== SPBC409.19c Metaxin-like protein C409.19c, Schizosaccharomyces pombe ==

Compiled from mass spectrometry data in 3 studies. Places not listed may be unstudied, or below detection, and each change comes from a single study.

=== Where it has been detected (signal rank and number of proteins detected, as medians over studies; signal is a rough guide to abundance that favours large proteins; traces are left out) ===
- cultured cells [#1700 of 3000 (2 studies, 1500 to 1800)]

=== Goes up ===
- Schizosaccharomyces pombe whole-cell lysates | phosphate-free medium for 8 h vs before starvation | 1.6×
- Schizosaccharomyces pombe whole-cell lysates | phosphate-free medium for 12 h vs before starvation | 1.9×
- Schizosaccharomyces pombe whole-cell lysates | phosphate-free medium for 24 h vs before starvation | 2.4×